Title: GLYMA_08G165400 Phosphoglycerate kinase, Glycine max

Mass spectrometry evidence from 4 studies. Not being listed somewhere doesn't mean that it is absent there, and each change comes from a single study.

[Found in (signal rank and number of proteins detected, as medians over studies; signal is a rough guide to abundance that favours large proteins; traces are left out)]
- radicle; no. 29 of 3100 (1 study)
- root; no. 44 of 5500 (1 study)
- tofu; no. 110 of 1300 (1 study)
- miso (microbial community with Glycine max); no. 130 of 1200 (1 study)
- tempeh (microbial community with Glycine max); no. 140 of 1100 (1 study)
- leaf (Glycine max with Tetranychus urticae); no. 260 of 840 (1 study)